## Mmd Monocyte to macrophage differentiation factor in Mus musculus

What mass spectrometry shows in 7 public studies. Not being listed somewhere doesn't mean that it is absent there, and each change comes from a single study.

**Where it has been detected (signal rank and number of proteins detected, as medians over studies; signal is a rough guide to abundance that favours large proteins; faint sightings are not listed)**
- gonadal white adipocytes; no. 660 of 7600 (1 study)
- subcutaneous adipose tissue; no. 890 of 8700 (1 study)
- visceral adipose tissue; no. 950 of 8700 (1 study)
- epididymal white adipose tissue; no. 1600 of 6700 (2 studies, 1500 to 1800)
- adipose tissue; no. 2400 of 6500 (1 study)
- subcutaneous white adipose tissue; no. 2600 of 6900 (2 studies, 2600 to 2700)
- brown adipose tissue; no. 4000 of 7900 (1 study)
- primary neurons; no. 5500 of 9200 (1 study)

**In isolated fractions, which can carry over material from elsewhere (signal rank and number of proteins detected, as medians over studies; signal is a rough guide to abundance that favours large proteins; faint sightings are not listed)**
- gonadal white adipocytes, culture medium; no. 960 of 6900 (1 study)

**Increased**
- high-fat diet vs control diet [subcutaneous white adipose tissue of adult male C57BL/6 mice]: 2.7× (n=6)
- high-fat diet in low responders vs control diet [subcutaneous white adipose tissue of adult male C57BL/6 mice]: 2.3× (n=5)

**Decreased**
- medium from Atg7 knockout adipocytes vs medium from wild type adipocytes, both on high-fat diet [medium conditioned for 24 h by gonadal white adipose tissue adipocytes from high-fat-diet-fed mice]: 3.8× (n=4)